**mms19 – MMS19 nucleotide excision repair protein, Danio rerio [E7FBU4]**

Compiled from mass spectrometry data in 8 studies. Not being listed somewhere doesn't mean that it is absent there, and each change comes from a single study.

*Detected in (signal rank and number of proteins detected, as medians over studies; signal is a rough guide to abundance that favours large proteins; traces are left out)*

- PAC2 cells	rank 1500 of 6400 (1 study)
- sperm	rank 1800 of 4700 (1 study)
- embryo	rank 3100 of 5700 (2 studies, 1900 to 4300)
- liver	rank 3200 of 5200 (1 study)
- larva	rank 3600 of 6000 (1 study)
- atrium	rank 3400 of 5300 (1 study)
- larval trunk	rank 4100 of 6800 (1 study)